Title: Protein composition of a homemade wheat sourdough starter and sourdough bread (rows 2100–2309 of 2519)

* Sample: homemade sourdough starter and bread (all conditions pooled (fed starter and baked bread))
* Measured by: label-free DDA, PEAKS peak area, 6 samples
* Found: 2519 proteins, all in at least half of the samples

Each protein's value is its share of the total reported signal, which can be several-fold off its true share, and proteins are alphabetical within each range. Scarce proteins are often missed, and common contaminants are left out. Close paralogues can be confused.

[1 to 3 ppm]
{"Gene name": "A0A3B5Y3X9", "Protein name": "Uncharacterized protein", "Organism": "Triticum aestivum"}
{"Gene name": "A0A3B6B0E5", "Protein name": "Small nuclear ribonucleoprotein Sm D1", "Organism": "Triticum aestivum"}
{"Gene name": "A0A3B6NRK4", "Protein name": "Enhancer of mRNA-decapping protein 4 WD40 repeat region domain-containing protein", "Organism": "Triticum aestivum"}
{"Gene name": "A0A3B6RB99", "Protein name": "CBM20 domain-containing protein", "Organism": "Triticum aestivum"}
{"Gene name": "A0A3B6RGW5", "Protein name": "Aconitate hydratase", "Organism": "Triticum aestivum"}
{"Gene name": "A0A8I6X0A0", "Protein name": "Proteasomal ATPase second OB domain-containing protein", "Organism": "Hordeum vulgare"}
{"Gene name": "A0A8I6X4J8", "Protein name": "Uncharacterized protein", "Organism": "Hordeum vulgare"}
{"Gene name": "A0A8I6YF24", "Protein name": "Uncharacterized protein", "Organism": "Hordeum vulgare"}
{"Gene name": "ADE16", "Protein name": "Bifunctional purine biosynthesis protein ADE16", "Organism": "Saccharomyces cerevisiae"}
{"Gene name": "ALD4", "Protein name": "Potassium-activated aldehyde dehydrogenase, mitochondrial", "Organism": "Saccharomyces cerevisiae"}
{"Gene name": "AO440_000539", "Protein name": "Saccharopine dehydrogenase", "Organism": "Candida glabrata"}
{"Gene name": "AO440_002064", "Protein name": "Citrate synthase", "Organism": "Candida glabrata"}
{"Gene name": "AO440_002811", "Protein name": "Glyceraldehyde-3-phosphate dehydrogenase", "Organism": "Candida glabrata"}
{"Gene name": "AO440_004657", "Protein name": "Malate dehydrogenase", "Organism": "Candida glabrata"}
{"Gene name": "AO440_004802", "Protein name": "Polyadenylate-binding protein", "Organism": "Candida glabrata"}
{"Gene name": "ARC1", "Protein name": "tRNA-aminoacylation cofactor ARC1", "Organism": "Saccharomyces cerevisiae"}
{"Gene name": "BGL2", "Protein name": "Glucan 1,3-beta-glucosidase", "Organism": "Saccharomyces cerevisiae"}
{"Gene name": "CAMPLR22A2D_LOCUS1857", "Protein name": "DUF2470 domain-containing protein", "Organism": "Triticum aestivum"}
{"Gene name": "CAMPLR22A2D_LOCUS2320", "Protein name": "PCI domain-containing protein", "Organism": "Triticum aestivum"}
{"Gene name": "CAMPLR22A2D_LOCUS3529", "Protein name": "6 7-dimethyl-8-ribityllumazine synthase", "Organism": "Triticum aestivum"}
{"Gene name": "CAMPLR22A2D_LOCUS5496", "Protein name": "Uncharacterized protein", "Organism": "Triticum aestivum"}
{"Gene name": "CFC21_006107", "Protein name": "Proteasome subunit beta", "Organism": "Triticum aestivum"}
{"Gene name": "CFC21_007193", "Protein name": "NAC-A/B domain-containing protein", "Organism": "Triticum aestivum"}
{"Gene name": "CFC21_008805", "Protein name": "ZAC", "Organism": "Triticum aestivum"}
{"Gene name": "CFC21_008971", "Protein name": "J domain-containing protein", "Organism": "Triticum aestivum"}
{"Gene name": "CFC21_009302", "Protein name": "Carboxypeptidase", "Organism": "Triticum aestivum"}
{"Gene name": "CFC21_010139", "Protein name": "E3 UFM1-protein ligase 1 homolog", "Organism": "Triticum aestivum"}
{"Gene name": "CFC21_010337", "Protein name": "Importin N-terminal domain-containing protein", "Organism": "Triticum aestivum"}
{"Gene name": "CFC21_010733", "Protein name": "Importin subunit alpha", "Organism": "Triticum aestivum"}
{"Gene name": "CFC21_010854", "Protein name": "Uncharacterized protein", "Organism": "Triticum aestivum"}
{"Gene name": "CFC21_012240", "Protein name": "Peptidase A1 domain-containing protein", "Organism": "Triticum aestivum"}
{"Gene name": "CFC21_012965", "Protein name": "UspA domain-containing protein", "Organism": "Triticum aestivum"}
{"Gene name": "CFC21_013699", "Protein name": "26S proteasome non-ATPase regulatory subunit 5", "Organism": "Triticum aestivum"}
{"Gene name": "CFC21_016482", "Protein name": "Beta-amylase", "Organism": "Triticum aestivum"}
{"Gene name": "CFC21_016707", "Protein name": "Protein kinase domain-containing protein", "Organism": "Triticum aestivum"}
{"Gene name": "CFC21_016815", "Protein name": "ubiquitinyl hydrolase 1", "Organism": "Triticum aestivum"}
{"Gene name": "CFC21_017505", "Protein name": "3-oxoacyl-[acyl-carrier-protein] synthase", "Organism": "Triticum aestivum"}
{"Gene name": "CFC21_017650", "Protein name": "Plant intracellular Ras-group-related LRR protein 3", "Organism": "Triticum aestivum"}
{"Gene name": "CFC21_017721", "Protein name": "UBX domain-containing protein", "Organism": "Triticum aestivum"}
{"Gene name": "CFC21_017803", "Protein name": "Aldose 1-epimerase", "Organism": "Triticum aestivum"}
{"Gene name": "CFC21_019426", "Protein name": "Uncharacterized protein", "Organism": "Triticum aestivum"}
{"Gene name": "CFC21_019662", "Protein name": "RRM domain-containing protein", "Organism": "Triticum aestivum"}
{"Gene name": "CFC21_021081", "Protein name": "40S ribosomal protein S21", "Organism": "Triticum aestivum"}
{"Gene name": "CFC21_022397", "Protein name": "Bifunctional inhibitor/plant lipid transfer protein/seed storage helical domain-containing protein", "Organism": "Triticum aestivum"}
{"Gene name": "CFC21_022466", "Protein name": "alanine transaminase", "Organism": "Triticum aestivum"}
{"Gene name": "CFC21_023535", "Protein name": "peptidylprolyl isomerase", "Organism": "Triticum aestivum"}
{"Gene name": "CFC21_024768", "Protein name": "H15 domain-containing protein", "Organism": "Triticum aestivum"}
{"Gene name": "CFC21_026196", "Protein name": "Diacylglycerol kinase", "Organism": "Triticum aestivum"}
{"Gene name": "CFC21_026778", "Protein name": "Dolichyl-diphosphooligosaccharide--protein glycosyltransferase subunit 1", "Organism": "Triticum aestivum"}
{"Gene name": "CFC21_027893", "Protein name": "CBS domain-containing protein", "Organism": "Triticum aestivum"}
{"Gene name": "CFC21_032383", "Protein name": "Uncharacterized protein", "Organism": "Triticum aestivum"}
{"Gene name": "CFC21_033235", "Protein name": "Isopropylmalate dehydrogenase-like domain-containing protein", "Organism": "Triticum aestivum"}
{"Gene name": "CFC21_033691", "Protein name": "Bowman-Birk serine protease inhibitors family domain-containing protein", "Organism": "Triticum aestivum"}
{"Gene name": "CFC21_034362", "Protein name": "Malic enzyme", "Organism": "Triticum aestivum"}
{"Gene name": "CFC21_035813", "Protein name": "Ribosomal eL28/Mak16 domain-containing protein", "Organism": "Triticum aestivum"}
{"Gene name": "CFC21_037539", "Protein name": "AP-4 complex subunit epsilon", "Organism": "Triticum aestivum"}
{"Gene name": "CFC21_040249", "Protein name": "Uncharacterized protein", "Organism": "Triticum aestivum"}
{"Gene name": "CFC21_045107", "Protein name": "Pectin acetylesterase", "Organism": "Triticum aestivum"}
{"Gene name": "CFC21_046192", "Protein name": "pyruvate decarboxylase", "Organism": "Triticum aestivum"}
{"Gene name": "CFC21_046293", "Protein name": "SHSP domain-containing protein", "Organism": "Triticum aestivum"}
{"Gene name": "CFC21_046986", "Protein name": "Glutaredoxin-dependent peroxiredoxin", "Organism": "Triticum aestivum"}
{"Gene name": "CFC21_047681", "Protein name": "WSI18 protein", "Organism": "Triticum aestivum"}
{"Gene name": "CFC21_049811", "Protein name": "Ubiquitin-like domain-containing protein", "Organism": "Triticum aestivum"}
{"Gene name": "CFC21_050462", "Protein name": "Glycosyltransferase", "Organism": "Triticum aestivum"}
{"Gene name": "CFC21_051220", "Protein name": "COP9 signalosome complex subunit 4", "Organism": "Triticum aestivum"}
{"Gene name": "CFC21_051839", "Protein name": "GST N-terminal domain-containing protein", "Organism": "Triticum aestivum"}
{"Gene name": "CFC21_052110", "Protein name": "phosphoglycerate mutase (2 3-diphosphoglycerate-independent)", "Organism": "Triticum aestivum"}
{"Gene name": "CFC21_052231", "Protein name": "68 kDa protein HP68", "Organism": "Triticum aestivum"}
{"Gene name": "CFC21_052590", "Protein name": "pyridoxal 5'-phosphate synthase (glutamine hydrolyzing)", "Organism": "Triticum aestivum"}
{"Gene name": "CFC21_054178", "Protein name": "RNA helicase", "Organism": "Triticum aestivum"}
{"Gene name": "CFC21_054983", "Protein name": "Transketolase-like pyrimidine-binding domain-containing protein", "Organism": "Triticum aestivum"}
{"Gene name": "CFC21_057035", "Protein name": "60S acidic ribosomal protein P0", "Organism": "Triticum aestivum"}
{"Gene name": "CFC21_057666", "Protein name": "Macro domain-containing protein", "Organism": "Triticum aestivum"}
{"Gene name": "CFC21_061438", "Protein name": "SHSP domain-containing protein", "Organism": "Triticum aestivum"}
{"Gene name": "CFC21_063093", "Protein name": "Chaperonin CPN60-2 mitochondrial", "Organism": "Triticum aestivum"}
{"Gene name": "CFC21_063888", "Protein name": "phosphopyruvate hydratase", "Organism": "Triticum aestivum"}
{"Gene name": "CFC21_063958", "Protein name": "Cysteine synthase", "Organism": "Triticum aestivum"}
{"Gene name": "CFC21_064222", "Protein name": "valine--tRNA ligase", "Organism": "Triticum aestivum"}
{"Gene name": "CFC21_064821", "Protein name": "Eukaryotic translation initiation factor 5A", "Organism": "Triticum aestivum"}
{"Gene name": "CFC21_065456", "Protein name": "Uncharacterized protein", "Organism": "Triticum aestivum"}
{"Gene name": "CFC21_066955", "Protein name": "GH18 domain-containing protein", "Organism": "Triticum aestivum"}
{"Gene name": "CFC21_070103", "Protein name": "Hcy-binding domain-containing protein", "Organism": "Triticum aestivum"}
{"Gene name": "CFC21_070714", "Protein name": "L-ascorbate peroxidase", "Organism": "Triticum aestivum"}
{"Gene name": "CFC21_071070", "Protein name": "Protein transport protein Sec61 subunit beta", "Organism": "Triticum aestivum"}
{"Gene name": "CFC21_072732", "Protein name": "HpcH/HpaI aldolase/citrate lyase domain-containing protein", "Organism": "Triticum aestivum"}
{"Gene name": "CFC21_074693", "Protein name": "Galactokinase", "Organism": "Triticum aestivum"}
{"Gene name": "CFC21_077218", "Protein name": "Uncharacterized protein", "Organism": "Triticum aestivum"}
{"Gene name": "CFC21_081284", "Protein name": "Uncharacterized protein", "Organism": "Triticum aestivum"}
{"Gene name": "CFC21_083747", "Protein name": "GrpE protein homolog", "Organism": "Triticum aestivum"}
{"Gene name": "CFC21_087642", "Protein name": "6-phosphogluconate dehydrogenase NADP-binding domain-containing protein", "Organism": "Triticum aestivum"}
{"Gene name": "CFC21_087920", "Protein name": "Cytochrome P450", "Organism": "Triticum aestivum"}
{"Gene name": "CFC21_090415", "Protein name": "Xyloglucan endotransglucosylase/hydrolase", "Organism": "Triticum aestivum"}
{"Gene name": "CFC21_096015", "Protein name": "Saposin B-type domain-containing protein", "Organism": "Triticum aestivum"}
{"Gene name": "CFC21_098562", "Protein name": "DJ-1/PfpI domain-containing protein", "Organism": "Triticum aestivum"}
{"Gene name": "CFC21_102820", "Protein name": "RNA-binding Ras-GAP SH3 binding protein", "Organism": "Triticum aestivum"}
{"Gene name": "CFC21_102855", "Protein name": "Uncharacterized protein", "Organism": "Triticum aestivum"}
{"Gene name": "CFC21_104455", "Protein name": "C2H2-type domain-containing protein", "Organism": "Triticum aestivum"}
{"Gene name": "CFC21_107215", "Protein name": "Coatomer subunit beta'", "Organism": "Triticum aestivum"}
{"Gene name": "CFC21_108321", "Protein name": "Uncharacterized protein", "Organism": "Triticum aestivum"}
{"Gene name": "CFC21_112015", "Protein name": "FAD-binding PCMH-type domain-containing protein", "Organism": "Triticum aestivum"}
{"Gene name": "DED1", "Protein name": "ATP-dependent RNA helicase DED1", "Organism": "Saccharomyces cerevisiae"}
{"Gene name": "ERG10", "Protein name": "Acetyl-CoA acetyltransferase", "Organism": "Saccharomyces cerevisiae"}
{"Gene name": "ERG11", "Protein name": "Lanosterol 14-alpha demethylase CYP51", "Organism": "Saccharomyces cerevisiae"}
{"Gene name": "F2EDR5", "Protein name": "protein-serine/threonine phosphatase", "Organism": "Hordeum vulgare"}
{"Gene name": "ftsH", "Protein name": "ATP-dependent zinc metalloprotease FtsH", "Organism": "Lactiplantibacillus plantarum"}
{"Gene name": "GAS1", "Protein name": "1,3-beta-glucanosyltransferase GAS1", "Organism": "Saccharomyces cerevisiae"}
{"Gene name": "gltX", "Protein name": "Glutamate--tRNA ligase", "Organism": "Lactiplantibacillus plantarum"}
{"Gene name": "gnd2", "Protein name": "6-phosphogluconate dehydrogenase decarboxylating", "Organism": "Lactiplantibacillus plantarum"}
{"Gene name": "GUS1", "Protein name": "Glutamate--tRNA ligase, cytoplasmic", "Organism": "Saccharomyces cerevisiae"}
{"Gene name": "IMA1", "Protein name": "Oligo-1,6-glucosidase IMA1", "Organism": "Saccharomyces cerevisiae"}
{"Gene name": "LEU2", "Protein name": "3-isopropylmalate dehydrogenase", "Organism": "Saccharomyces cerevisiae"}
{"Gene name": "LOC123045395", "Protein name": "UDP-glucose:glycoprotein glucosyltransferase", "Organism": "Triticum aestivum"}
{"Gene name": "LOC123046945", "Protein name": "Carboxypeptidase", "Organism": "Triticum aestivum"}
{"Gene name": "LOC123059761", "Protein name": "Heat shock 70 kDa protein mitochondrial", "Organism": "Triticum aestivum"}
{"Gene name": "LOC123060546", "Protein name": "Phospholipase D", "Organism": "Triticum aestivum"}
{"Gene name": "LOC123079896", "Protein name": "Peroxin-7", "Organism": "Triticum aestivum"}
{"Gene name": "LOC123084969", "Protein name": "PCI domain-containing protein", "Organism": "Triticum aestivum"}
{"Gene name": "LOC123085324", "Protein name": "Imidazole glycerol phosphate synthase hisHF", "Organism": "Triticum aestivum"}
{"Gene name": "LOC123085793", "Protein name": "EGF-like calcium-binding domain-containing protein", "Organism": "Triticum aestivum"}
{"Gene name": "LOC123102925", "Protein name": "HECT-type E3 ubiquitin transferase", "Organism": "Triticum aestivum"}
{"Gene name": "LOC123103210", "Protein name": "E1 ubiquitin-activating enzyme", "Organism": "Triticum aestivum"}
{"Gene name": "LOC123103284", "Protein name": "aspartate--tRNA ligase", "Organism": "Triticum aestivum"}
{"Gene name": "LOC123123589", "Protein name": "Fumarylacetoacetase-like C-terminal domain-containing protein", "Organism": "Triticum aestivum"}
{"Gene name": "LOC123138129", "Protein name": "RRM domain-containing protein", "Organism": "Triticum aestivum"}
{"Gene name": "LOC123148956", "Protein name": "Phosphosulfolactate synthase", "Organism": "Triticum aestivum"}
{"Gene name": "LOC123185737", "Protein name": "Actin", "Organism": "Triticum aestivum"}
{"Gene name": "LOC123189134", "Protein name": "Histidinol dehydrogenase chloroplastic", "Organism": "Triticum aestivum"}
{"Gene name": "LOC123395310", "Protein name": "Predicted protein", "Organism": "Hordeum vulgare"}
{"Gene name": "LOC123395497", "Protein name": "adenylate kinase", "Organism": "Hordeum vulgare"}
{"Gene name": "LOC123395639", "Protein name": "Prefoldin subunit 3", "Organism": "Hordeum vulgare"}
{"Gene name": "LOC123395802", "Protein name": "Sucrose-phosphatase", "Organism": "Hordeum vulgare"}
{"Gene name": "LOC123395940", "Protein name": "NADP-dependent oxidoreductase domain-containing protein", "Organism": "Hordeum vulgare"}
{"Gene name": "LOC123398822", "Protein name": "Uncharacterized protein", "Organism": "Hordeum vulgare"}
{"Gene name": "LOC123401049", "Protein name": "CBS domain-containing protein", "Organism": "Hordeum vulgare"}
{"Gene name": "LOC123401760", "Protein name": "Predicted protein", "Organism": "Hordeum vulgare"}
{"Gene name": "LOC123402225", "Protein name": "Methenyltetrahydrofolate cyclohydrolase", "Organism": "Hordeum vulgare"}
{"Gene name": "LOC123407128", "Protein name": "lactoylglutathione lyase", "Organism": "Hordeum vulgare"}
{"Gene name": "LOC123407289", "Protein name": "Clathrin light chain", "Organism": "Hordeum vulgare"}
{"Gene name": "LOC123407368", "Protein name": "Activator of Hsp90 ATPase AHSA1-like N-terminal domain-containing protein", "Organism": "Hordeum vulgare"}
{"Gene name": "LOC123407769", "Protein name": "DJ-1/PfpI domain-containing protein", "Organism": "Hordeum vulgare"}
{"Gene name": "LOC123409665", "Protein name": "Vacuolar invertase", "Organism": "Hordeum vulgare"}
{"Gene name": "LOC123409860", "Protein name": "Abscisic acid receptor PYL2", "Organism": "Hordeum vulgare"}
{"Gene name": "LOC123411398", "Protein name": "DUF642 domain-containing protein", "Organism": "Hordeum vulgare"}
{"Gene name": "LOC123411468", "Protein name": "Predicted protein", "Organism": "Hordeum vulgare"}
{"Gene name": "LOC123411480", "Protein name": "RRM domain-containing protein", "Organism": "Hordeum vulgare"}
{"Gene name": "LOC123411558", "Protein name": "Predicted protein", "Organism": "Hordeum vulgare"}
{"Gene name": "LOC123412977", "Protein name": "T-complex protein 1 subunit epsilon", "Organism": "Hordeum vulgare"}
{"Gene name": "LOC123413442", "Protein name": "Acyl-coenzyme A oxidase", "Organism": "Hordeum vulgare"}
{"Gene name": "LOC123425559", "Protein name": "methenyltetrahydrofolate cyclohydrolase", "Organism": "Hordeum vulgare"}
{"Gene name": "LOC123426801", "Protein name": "1 4-alpha-glucan branching enzyme", "Organism": "Hordeum vulgare"}
{"Gene name": "LOC123428044", "Protein name": "Predicted protein", "Organism": "Hordeum vulgare"}
{"Gene name": "LOC123428461", "Protein name": "68 kDa protein HP68", "Organism": "Hordeum vulgare"}
{"Gene name": "LOC123430560", "Protein name": "Predicted protein", "Organism": "Hordeum vulgare"}
{"Gene name": "LOC123430839", "Protein name": "UDP-glucose:glycoprotein glucosyltransferase", "Organism": "Hordeum vulgare"}
{"Gene name": "LOC123442173", "Protein name": "Glycosyl hydrolase family 13 catalytic domain-containing protein", "Organism": "Hordeum vulgare"}
{"Gene name": "LOC123442868", "Protein name": "pyruvate decarboxylase", "Organism": "Hordeum vulgare"}
{"Gene name": "LOC123442878", "Protein name": "Uncharacterized protein", "Organism": "Hordeum vulgare"}
{"Gene name": "LOC123442926", "Protein name": "Uncharacterized protein", "Organism": "Hordeum vulgare"}
{"Gene name": "LOC123443042", "Protein name": "NADH-cytochrome b5 reductase", "Organism": "Hordeum vulgare"}
{"Gene name": "LOC123443229", "Protein name": "Predicted protein", "Organism": "Hordeum vulgare"}
{"Gene name": "LOC123443916", "Protein name": "Neutral ceramidase", "Organism": "Hordeum vulgare"}
{"Gene name": "LOC123444170", "Protein name": "threonine synthase", "Organism": "Hordeum vulgare"}
{"Gene name": "LOC123444427", "Protein name": "Casein kinase substrate phosphoprotein PP28 domain-containing protein", "Organism": "Hordeum vulgare"}
{"Gene name": "LOC123444866", "Protein name": "Predicted protein", "Organism": "Hordeum vulgare"}
{"Gene name": "LOC123445429", "Protein name": "Predicted protein", "Organism": "Hordeum vulgare"}
{"Gene name": "LOC123447705", "Protein name": "CBS domain-containing protein", "Organism": "Hordeum vulgare"}
{"Gene name": "LOC123448224", "Protein name": "pyridoxal 5'-phosphate synthase (glutamine hydrolyzing)", "Organism": "Hordeum vulgare"}
{"Gene name": "LOC123448704", "Protein name": "EGF-like calcium-binding domain-containing protein", "Organism": "Hordeum vulgare"}
{"Gene name": "LOC123449011", "Protein name": "Heat shock cognate 70 kDa protein", "Organism": "Hordeum vulgare"}
{"Gene name": "LOC123449210", "Protein name": "3''-deamino-3''-oxonicotianamine reductase", "Organism": "Hordeum vulgare"}
{"Gene name": "LOC123449366", "Protein name": "Glycosyl hydrolase family 95 N-terminal domain-containing protein", "Organism": "Hordeum vulgare"}
{"Gene name": "LOC123449417", "Protein name": "Uncharacterized protein", "Organism": "Hordeum vulgare"}
{"Gene name": "LOC123449487", "Protein name": "Phosphoserine aminotransferase", "Organism": "Hordeum vulgare"}
{"Gene name": "LOC123449737", "Protein name": "Aconitate hydratase", "Organism": "Hordeum vulgare"}
{"Gene name": "LOC123449798", "Protein name": "Calcium-dependent protein kinase", "Organism": "Hordeum vulgare"}
{"Gene name": "LOC123451250", "Protein name": "Malate dehydrogenase", "Organism": "Hordeum vulgare"}
{"Gene name": "LOC123451848", "Protein name": "homocysteine S-methyltransferase", "Organism": "Hordeum vulgare"}
{"Gene name": "LOC123452336", "Protein name": "tryptophan synthase", "Organism": "Hordeum vulgare"}
{"Gene name": "LOC123452374", "Protein name": "Upstream activation factor subunit spp27", "Organism": "Hordeum vulgare"}
{"Gene name": "LOC123453022", "Protein name": "Predicted protein", "Organism": "Hordeum vulgare"}
{"Gene name": "LOC123453169", "Protein name": "phosphoribosylformylglycinamidine cyclo-ligase", "Organism": "Hordeum vulgare"}
{"Gene name": "LOC123453193", "Protein name": "Galactokinase", "Organism": "Hordeum vulgare"}
{"Gene name": "LOC780589", "Protein name": "V-type proton ATPase catalytic subunit A", "Organism": "Triticum aestivum"}
{"Gene name": "LYS12", "Protein name": "Homoisocitrate dehydrogenase, mitochondrial", "Organism": "Saccharomyces cerevisiae"}
{"Gene name": "NPL3", "Protein name": "Serine/arginine (SR)-type shuttling mRNA binding protein NPL3", "Organism": "Saccharomyces cerevisiae"}
{"Gene name": "PRO1", "Protein name": "Profilin-1", "Organism": "Triticum aestivum"}
{"Gene name": "PRX1", "Protein name": "Peroxiredoxin PRX1, mitochondrial", "Organism": "Saccharomyces cerevisiae"}
{"Gene name": "rpmA", "Protein name": "Large ribosomal subunit protein bL27", "Organism": "Lactiplantibacillus plantarum"}
{"Gene name": "RPN11", "Protein name": "Multicatalytic endopeptidase", "Organism": "Maudiozyma exigua"}
{"Gene name": "rpoA", "Protein name": "DNA-directed RNA polymerase subunit alpha", "Organism": "Amylolactobacillus amylophilus"}
{"Gene name": "rpoA", "Protein name": "DNA-directed RNA polymerase subunit alpha", "Organism": "Companilactobacillus paralimentarius"}
{"Gene name": "rpoA", "Protein name": "DNA-directed RNA polymerase subunit alpha", "Organism": "Brevibacillus brevis"}
{"Gene name": "RPS1", "Protein name": "Small ribosomal subunit protein eS1", "Organism": "Wickerhamomyces anomalus"}
{"Gene name": "RPS29A", "Protein name": "Small ribosomal subunit protein uS14A", "Organism": "Saccharomyces cerevisiae"}
{"Gene name": "SCP160", "Protein name": "Protein SCP160", "Organism": "Saccharomyces cerevisiae"}
{"Gene name": "SEC53", "Protein name": "Phosphomannomutase", "Organism": "Saccharomyces cerevisiae"}
{"Gene name": "SNU13", "Protein name": "13 kDa ribonucleoprotein-associated protein", "Organism": "Saccharomyces cerevisiae"}
{"Gene name": "SUI1", "Protein name": "Eukaryotic translation initiation factor eIF-1", "Organism": "Saccharomyces cerevisiae"}
{"Gene name": "TAL1", "Protein name": "Transaldolase", "Organism": "Saccharomyces cerevisiae"}
{"Gene name": "TDEL0A01350", "Protein name": "Polyadenylate-binding protein", "Organism": "Torulaspora delbrueckii"}
{"Gene name": "TDEL0A01920", "Protein name": "MGS-like domain-containing protein", "Organism": "Torulaspora delbrueckii"}
{"Gene name": "TDEL0D03110", "Protein name": "Ribosomal protein L38e", "Organism": "Torulaspora delbrueckii"}
{"Gene name": "TDEL0E01600", "Protein name": "40S ribosomal protein S22", "Organism": "Torulaspora delbrueckii"}
{"Gene name": "TDEL0G04230", "Protein name": "Heat shock protein 60 mitochondrial", "Organism": "Torulaspora delbrueckii"}
{"Gene name": "THI1", "Protein name": "Thiamine thiazole synthase chloroplastic", "Organism": "Triticum aestivum"}
{"Gene name": "TPM1", "Protein name": "Tropomyosin-1", "Organism": "Saccharomyces cerevisiae"}
{"Gene name": "TRAES_3BF026500160CFD_c1", "Protein name": "VIP1 protein", "Organism": "Triticum aestivum"}
{"Gene name": "VMA10", "Protein name": "V-type proton ATPase subunit G", "Organism": "Saccharomyces cerevisiae"}
{"Gene name": "WICANDRAFT_26555", "Protein name": "5-methyltetrahydropteroyltriglutamate--homocysteine S-methyltransferase", "Organism": "Wickerhamomyces anomalus"}
{"Gene name": "YNK1", "Protein name": "Nucleoside diphosphate kinase", "Organism": "Saccharomyces cerevisiae"}